== LOC713027 Alpha-amylase in Macaca mulatta ==

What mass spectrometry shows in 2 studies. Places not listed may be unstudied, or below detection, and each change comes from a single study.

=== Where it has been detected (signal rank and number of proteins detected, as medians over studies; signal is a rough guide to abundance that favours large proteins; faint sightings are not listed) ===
- seminal plasma; rank 1100 of 1600 (1 study)
- cecum; rank 2200 of 6500 (1 study)
- carotid artery; rank 2100 of 4500 (1 study)
- duodenum; rank 3000 of 5900 (1 study)
- ileocecum; rank 3600 of 5300 (1 study)
- stomach; rank 4100 of 6600 (1 study)